## Type II versus type I muscle fibers in untrained men (Homo sapiens) (rows 1–164 of 328)

Individual fibers were isolated from skeletal muscle biopsies of men before an eight-week resistance training programme. Each fiber was typed by its myosin heavy chain isoform, and fibers of the same type were pooled per person. Type I (slow-twitch) fibers rely mainly on oxidative metabolism, while type II (fast-twitch) fibers contract faster and depend more on glycolysis. This comparison sets type II pools against type I pools from the same men.

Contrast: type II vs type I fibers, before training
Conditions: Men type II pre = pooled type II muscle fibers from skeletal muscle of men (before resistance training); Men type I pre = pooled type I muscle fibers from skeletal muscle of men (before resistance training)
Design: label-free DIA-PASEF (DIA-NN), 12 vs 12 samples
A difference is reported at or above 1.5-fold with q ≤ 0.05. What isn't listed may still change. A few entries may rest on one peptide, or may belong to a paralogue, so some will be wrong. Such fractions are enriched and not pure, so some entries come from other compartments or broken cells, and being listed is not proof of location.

Of 2931 proteins compared, 158 were higher and 170 lower in “Men type II pre” than in “Men type I pre”.

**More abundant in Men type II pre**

| gene name | protein id | protein | fold change | same direction in |
| --- | --- | --- | --- | --- |
| TNNI2 | P48788 | Troponin I, fast skeletal muscle | 90-fold | 12/12 |
| TNNC2 | P02585 | Troponin C, skeletal muscle | 82-fold | 12/12 |
| MYH2 | Q9UKX2 | Myosin-2 | 78-fold | 12/12 |
| TNNT3 | P45378 | Troponin T, fast skeletal muscle | 66-fold | 12/12 |
| MYBPC2 | Q14324 | Myosin-binding protein C, fast-type | 63-fold | 12/12 |
| MYH1 | P12882 | Myosin-1 | 49-fold | 12/12 |
| MYL11 | Q96A32 | Myosin regulatory light chain 11 | 31-fold | 12/12 |
| MYH4 | Q9Y623 | Myosin-4 | 9.3-fold | 12/12 |
| ATP2A1 | O14983 | Sarcoplasmic/endoplasmic reticulum calcium ATPase 1 | 8.8-fold | 12/12 |
| TIMM10B | Q9Y5J6 | Mitochondrial import inner membrane translocase subunit Tim10 B | 8.3-fold | 3/3 |
| ACTN3 | Q08043 | Alpha-actinin-3 | 6-fold | 11/12 |
| LDHA | P00338 | L-lactate dehydrogenase A chain | 4-fold | 12/12 |
| MYH7B | A7E2Y1 | Myosin-7B | 3.7-fold | 6/7 |
| DMTN | Q08495 | Dematin | 3.7-fold | 8/8 |
| PDLIM7 | Q9NR12 | PDZ and LIM domain protein 7 | 3.6-fold | 12/12 |
| MYL4 | P12829 | Myosin light chain 4 | 3.5-fold | 12/12 |
| NUP62 | P37198 | Nuclear pore glycoprotein p62 | 3.3-fold | 11/11 |
| UCHL5 | Q9Y5K5 | Ubiquitin carboxyl-terminal hydrolase isozyme L5 | 3.1-fold | 2/2 |
| INTU | Q9ULD6 | Protein inturned | 3.1-fold | 11/11 |
| MYL1 | P05976 | Myosin light chain 1/3, skeletal muscle isoform | 2.9-fold | 12/12 |
| KIAA1191 | Q96A73 | Putative monooxygenase p33MONOX | 2.8-fold | 6/6 |
| GBF1 | Q92538 | Golgi-specific brefeldin A-resistance guanine nucleotide exchange factor 1 | 2.7-fold | 10/10 |
| TAPT1 | Q6NXT6 | Transmembrane anterior posterior transformation protein 1 homolog | 2.7-fold | 5/5 |
| ENO3 | P13929 | Beta-enolase | 2.6-fold | 12/12 |
| ARHGEF10L | Q9HCE6 | Rho guanine nucleotide exchange factor 10-like protein | 2.6-fold | 2/2 |
| PPP1R14C | Q8TAE6 | Protein phosphatase 1 regulatory subunit 14C | 2.6-fold | 4/4 |
| S100A13 | Q99584 | Protein S100-A13 | 2.6-fold | 12/12 |
| IGFN1 | Q86VF2 | Immunoglobulin-like and fibronectin type III domain-containing protein 1 | 2.6-fold | 8/8 |
| AK1 | P00568 | Adenylate kinase isoenzyme 1 | 2.5-fold | 12/12 |
| PGK2 | P07205 | Phosphoglycerate kinase 2 | 2.5-fold | 12/12 |
| CROCC | Q5TZA2 | Rootletin | 2.5-fold | 2/2 |
| NIBAN1 | Q9BZQ8 | Protein Niban 1 | 2.5-fold | 9/9 |
| CD38 | P28907 | ADP-ribosyl cyclase/cyclic ADP-ribose hydrolase 1 | 2.4-fold | 12/12 |
| PGK1 | P00558 | Phosphoglycerate kinase 1 | 2.4-fold | 12/12 |
| ENAH | Q8N8S7 | Protein enabled homolog | 2.4-fold | 11/11 |
| GPD2 | P43304 | Glycerol-3-phosphate dehydrogenase, mitochondrial | 2.3-fold | 12/12 |
| SYNRG | Q9UMZ2 | Synergin gamma | 2.3-fold | 12/12 |
| PHKG1 | Q16816 | Phosphorylase b kinase gamma catalytic chain, skeletal muscle/heart isoform | 2.3-fold | 12/12 |
| ENPP4 | Q9Y6X5 | Bis(5'-adenosyl)-triphosphatase ENPP4 | 2.2-fold | 10/11 |
| LAMP1 | P11279 | Lysosome-associated membrane glycoprotein 1 | 2.2-fold | 3/3 |
| PHKB | Q93100 | Phosphorylase b kinase regulatory subunit beta | 2.2-fold | 12/12 |
| NISCH | Q9Y2I1 | Nischarin | 2.2-fold | 3/3 |
| AKAP12 | Q02952 | A-kinase anchor protein 12 | 2.2-fold | 7/8 |
| MAPKAPK3 | Q16644 | MAP kinase-activated protein kinase 3 | 2.1-fold | 2/2 |
| ATP2B2 | Q01814 | Plasma membrane calcium-transporting ATPase 2 | 2.1-fold | 4/4 |
| FBP2 | O00757 | Fructose-1,6-bisphosphatase isozyme 2 | 2.1-fold | 12/12 |
| UNC45B | Q8IWX7 | Protein unc-45 homolog B | 2.1-fold | 12/12 |
| PFKM | P08237 | ATP-dependent 6-phosphofructokinase, muscle type | 2.1-fold | 12/12 |
| GPD1 | P21695 | Glycerol-3-phosphate dehydrogenase [NAD(+)], cytoplasmic | 2.1-fold | 12/12 |
| PEBP4 | Q96S96 | Phosphatidylethanolamine-binding protein 4 | 2.1-fold | 12/12 |
| PKLR | P30613 | Pyruvate kinase PKLR | 2-fold | 4/4 |
| APIP | Q96GX9 | Methylthioribulose-1-phosphate dehydratase | 2-fold | 12/12 |
| PHKA1 | P46020 | Phosphorylase b kinase regulatory subunit alpha, skeletal muscle isoform | 2-fold | 12/12 |
| SLC16A3 | O15427 | Monocarboxylate transporter 4 | 2-fold | 11/11 |
| ENO2 | P09104 | Gamma-enolase | 2-fold | 12/12 |
| PPP1R3D | O95685 | Protein phosphatase 1 regulatory subunit 3D | 2-fold | 8/8 |
| JPH1 | Q9HDC5 | Junctophilin-1 | 2-fold | 12/12 |
| GLRX | P35754 | Glutaredoxin-1 | 2-fold | 11/12 |
| PPP3R1 | P63098 | Calcineurin subunit B type 1 | 1.9-fold | 11/11 |
| CASQ1 | P31415 | Calsequestrin-1 | 1.9-fold | 12/12 |
| GAPDH | P04406 | Glyceraldehyde-3-phosphate dehydrogenase | 1.9-fold | 12/12 |
| CMBL | Q96DG6 | Carboxymethylenebutenolidase homolog | 1.9-fold | 12/12 |
| SRGAP3 | O43295 | SLIT-ROBO Rho GTPase-activating protein 3 | 1.9-fold | 11/11 |
| MUSTN1 | Q8IVN3 | Musculoskeletal embryonic nuclear protein 1 | 1.9-fold | 12/12 |
| CCDC25 | Q86WR0 | Coiled-coil domain-containing protein 25 | 1.9-fold | 12/12 |
| ALDH1L1 | O75891 | Cytosolic 10-formyltetrahydrofolate dehydrogenase | 1.9-fold | 12/12 |
| UBE2K | P61086 | Ubiquitin-conjugating enzyme E2 K | 1.9-fold | 5/7 |
| PVALB | P20472 | Parvalbumin alpha | 1.9-fold | 3/3 |
| PACSIN3 | Q9UKS6 | Protein kinase C and casein kinase substrate in neurons protein 3 | 1.9-fold | 12/12 |
| ABRA | Q8N0Z2 | Actin-binding Rho-activating protein | 1.9-fold | 8/9 |
| TIGAR | Q9NQ88 | Fructose-2,6-bisphosphatase TIGAR | 1.9-fold | 10/10 |
| XIRP2 | A4UGR9 | Xin actin-binding repeat-containing protein 2 | 1.8-fold | 12/12 |
| MYBPH | Q13203 | Myosin-binding protein H | 1.8-fold | 9/12 |
| TRDN | Q13061 | Triadin | 1.8-fold | 10/10 |
| PRR33 | A8MZF0 | Proline-rich protein 33 | 1.8-fold | 12/12 |

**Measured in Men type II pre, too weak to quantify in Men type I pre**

| symbol | protein id | protein | replicates detected |
| --- | --- | --- | --- |
| ZC3H8 | Q8N5P1 | Zinc finger CCCH domain-containing protein 8 | 12/12 |
| USP48 | Q86UV5 | Ubiquitin carboxyl-terminal hydrolase 48 | 12/12 |
| MICAL3 | Q7RTP6 | [F-actin]-monooxygenase MICAL3 | 12/12 |
| SLC22A25 | Q6T423 | Solute carrier family 22 member 25 | 12/12 |
| RBM19 | Q9Y4C8 | Probable RNA-binding protein 19 | 12/12 |
| ACBD3 | Q9H3P7 | Golgi resident protein GCP60 | 10/12 |
| TRIM21 | P19474 | E3 ubiquitin-protein ligase TRIM21 | 12/12 |

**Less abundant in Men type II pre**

| gene | protein id | protein name | fold change | same direction in |
| --- | --- | --- | --- | --- |
| TNNI1 | P19237 | Troponin I, slow skeletal muscle | 53-fold | 12/12 |
| TNNT1 | P13805 | Troponin T, slow skeletal muscle | 45-fold | 12/12 |
| TNNC1 | P63316 | Troponin C, slow skeletal and cardiac muscles | 36-fold | 12/12 |
| MYL3 | P08590 | Myosin light chain 3 | 33-fold | 12/12 |
| MYOZ2 | Q9NPC6 | Myozenin-2 | 28-fold | 12/12 |
| ATP2A2 | P16615 | Sarcoplasmic/endoplasmic reticulum calcium ATPase 2 | 28-fold | 12/12 |
| TPM3 | P06753 | Tropomyosin alpha-3 chain | 25-fold | 12/12 |
| MYL2 | P10916 | Myosin regulatory light chain 2, ventricular/cardiac muscle isoform | 24-fold | 12/12 |
| MYL6B | P14649 | Myosin light chain 6B | 23-fold | 12/12 |
| MYH7 | P12883 | Myosin-7 | 21-fold | 12/12 |
| MYH6 | P13533 | Myosin-6 | 14-fold | 12/12 |
| PDLIM1 | O00151 | PDZ and LIM domain protein 1 | 12-fold | 12/12 |
| CHD2 | O14647 | Chromodomain-helicase-DNA-binding protein 2 | 7.9-fold | 8/8 |
| CKB | P12277 | Creatine kinase B-type | 6.8-fold | 12/12 |
| LDHB | P07195 | L-lactate dehydrogenase B chain | 6.1-fold | 12/12 |
| DPYSL3 | Q14195 | Dihydropyrimidinase-related protein 3 | 6-fold | 12/12 |
| LDAF1 | Q96B96 | Lipid droplet assembly factor 1 | 5.5-fold | 2/2 |
| IDI2 | Q9BXS1 | Isopentenyl-diphosphate delta-isomerase 2 | 4.3-fold | 11/11 |
| ASS1 | P00966 | Argininosuccinate synthase | 4.1-fold | 11/11 |
| CASQ2 | O14958 | Calsequestrin-2 | 4-fold | 12/12 |
| NDUFAF2 | Q8N183 | NADH dehydrogenase [ubiquinone] 1 alpha subcomplex assembly factor 2 | 3.5-fold | 12/12 |
| KTI12 | Q96EK9 | Protein KTI12 homolog | 3.4-fold | 12/12 |
| DPYSL4 | O14531 | Dihydropyrimidinase-related protein 4 | 3.4-fold | 4/4 |
| MYH13 | Q9UKX3 | Myosin-13 | 3.2-fold | 12/12 |
| PGM5 | Q15124 | Phosphoglucomutase-like protein 5 | 3.1-fold | 12/12 |
| ACSS1 | Q9NUB1 | Acetyl-coenzyme A synthetase 2-like, mitochondrial | 3.1-fold | 12/12 |
| CYTH1 | Q15438 | Cytohesin-1 | 3-fold | 2/2 |
| MPDZ | O75970 | Multiple PDZ domain protein | 2.9-fold | 11/12 |
| UQCC3 | Q6UW78 | Ubiquinol-cytochrome-c reductase complex assembly factor 3 | 2.8-fold | 11/11 |
| CES2 | O00748 | Cocaine esterase | 2.8-fold | 12/12 |
| ATP1B4 | Q9UN42 | Protein ATP1B4 | 2.7-fold | 9/9 |
| PPOX | P50336 | Protoporphyrinogen oxidase | 2.7-fold | 2/2 |
| RAP2C | Q9Y3L5 | Ras-related protein Rap-2c | 2.5-fold | 2/2 |
| CYB5R1 | Q9UHQ9 | NADH-cytochrome b5 reductase 1 | 2.5-fold | 12/12 |
| HSPB6 | O14558 | Heat shock protein beta-6 | 2.4-fold | 12/12 |
| SUOX | P51687 | Sulfite oxidase, mitochondrial | 2.3-fold | 12/12 |
| PLIN5 | Q00G26 | Perilipin-5 | 2.3-fold | 12/12 |
| OXCT1 | P55809 | Succinyl-CoA:3-ketoacid coenzyme A transferase 1, mitochondrial | 2.3-fold | 6/6 |
| AKR1C3 | P42330 | Aldo-keto reductase family 1 member C3 | 2.3-fold | 12/12 |
| MYOM3 | Q5VTT5 | Myomesin-3 | 2.2-fold | 12/12 |
| ME2 | P23368 | NAD-dependent malic enzyme, mitochondrial | 2.2-fold | 12/12 |
| LRRC39 | Q96DD0 | Leucine-rich repeat-containing protein 39 | 2.2-fold | 12/12 |
| PUF60 | Q9UHX1 | Poly(U)-binding-splicing factor PUF60 | 2.2-fold | 11/11 |
| BDH1 | Q02338 | D-beta-hydroxybutyrate dehydrogenase, mitochondrial | 2.1-fold | 12/12 |
| ABCB7 | O75027 | Iron-sulfur clusters transporter ABCB7, mitochondrial | 2.1-fold | 9/10 |
| DBNL | Q9UJU6 | Drebrin-like protein | 2.1-fold | 10/11 |
| GIGYF2 | Q6Y7W6 | GRB10-interacting GYF protein 2 | 2.1-fold | 12/12 |
| PTPN23 | Q9H3S7 | Tyrosine-protein phosphatase non-receptor type 23 | 2-fold | 9/9 |
| ACOT1 | Q86TX2 | Acyl-coenzyme A thioesterase 1 | 2-fold | 10/10 |
| UBE2D3 | P61077 | Ubiquitin-conjugating enzyme E2 D3 | 2-fold | 9/11 |
| NEU3 | Q9UQ49 | Sialidase-3 | 2-fold | 11/11 |
| CD93 | Q9NPY3 | Complement component C1q receptor | 2-fold | 9/9 |
| ACHE | P22303 | Acetylcholinesterase | 2-fold | 3/3 |
| NT5C2 | P49902 | Cytosolic purine 5'-nucleotidase | 2-fold | 12/12 |
| P4HA1 | P13674 | Prolyl 4-hydroxylase subunit alpha-1 | 2-fold | 10/10 |
| TPPP3 | Q9BW30 | Tubulin polymerization-promoting protein family member 3 | 2-fold | 12/12 |
| LSS | P48449 | Lanosterol synthase | 2-fold | 12/12 |
| TGM2 | P21980 | Protein-glutamine gamma-glutamyltransferase 2 | 2-fold | 12/12 |
| COA1 | Q9GZY4 | Cytochrome c oxidase assembly factor 1 homolog | 2-fold | 9/9 |
| ECI2 | O75521 | Enoyl-CoA delta isomerase 2 | 1.9-fold | 12/12 |
| AKR1C2 | P52895 | Aldo-keto reductase family 1 member C2 | 1.9-fold | 12/12 |
| TST | Q16762 | Thiosulfate sulfurtransferase | 1.9-fold | 12/12 |
| UQCC2 | Q9BRT2 | Ubiquinol-cytochrome c reductase complex assembly factor 2 | 1.9-fold | 11/12 |
| TMEM65 | Q6PI78 | Transmembrane protein 65 | 1.9-fold | 6/6 |
| ACAA2 | P42765 | 3-ketoacyl-CoA thiolase, mitochondrial | 1.9-fold | 12/12 |
| ETFB | P38117 | Electron transfer flavoprotein subunit beta | 1.9-fold | 12/12 |
| EML2 | O95834 | Echinoderm microtubule-associated protein-like 2 | 1.9-fold | 12/12 |
| CHCHD7 | Q9BUK0 | Coiled-coil-helix-coiled-coil-helix domain-containing protein 7 | 1.9-fold | 11/12 |
| PLGRKT | Q9HBL7 | Plasminogen receptor (KT) | 1.8-fold | 12/12 |
| TMED1 | Q13445 | Transmembrane emp24 domain-containing protein 1 | 1.8-fold | 12/12 |
| DCXR | Q7Z4W1 | L-xylulose reductase | 1.8-fold | 12/12 |
| ATP5IF1 | Q9UII2 | ATPase inhibitor, mitochondrial | 1.8-fold | 10/10 |
| HSDL2 | Q6YN16 | Hydroxysteroid dehydrogenase-like protein 2 | 1.8-fold | 12/12 |
| OXSM | Q9NWU1 | 3-oxoacyl-[acyl-carrier-protein] synthase, mitochondrial | 1.8-fold | 12/12 |
| COX20 | Q5RI15 | Cytochrome c oxidase assembly protein COX20, mitochondrial | 1.8-fold | 12/12 |

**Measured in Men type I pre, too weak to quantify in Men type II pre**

| gene | accession | protein name | replicates detected |
| --- | --- | --- | --- |
| ARSB | P15848 | Arylsulfatase B | 12/12 |
| EVI5L | Q96CN4 | EVI5-like protein | 12/12 |
| MACF1 | Q9UPN3 | Microtubule-actin cross-linking factor 1, isoforms 1/2/3/4/5 | 12/12 |
| PPP1R9B | Q96SB3 | Neurabin-2 | 12/12 |
| SPECC1 | Q5M775 | Cytospin-B | 12/12 |
| MYLK3 | Q32MK0 | Myosin light chain kinase 3 | 12/12 |
| HOOK2 | Q96ED9 | Protein Hook homolog 2 | 11/12 |

The contractile apparatus separates along fiber-type lines: fast troponins (TNNI2, TNNC2, TNNT3), MYH2, MYH1, fast myosin-binding protein C, SERCA1 (ATP2A1) and alpha-actinin-3 are higher in type II pools. Slow troponins, MYH7, MYL3, SERCA2 (ATP2A2) and TPM3 are higher in type I pools. LDHA is higher and LDHB lower in type II fibers, consistent with their glycolytic bias. Adult human limb muscle expresses little MYH4, so its signal may come from peptides shared with other fast myosins.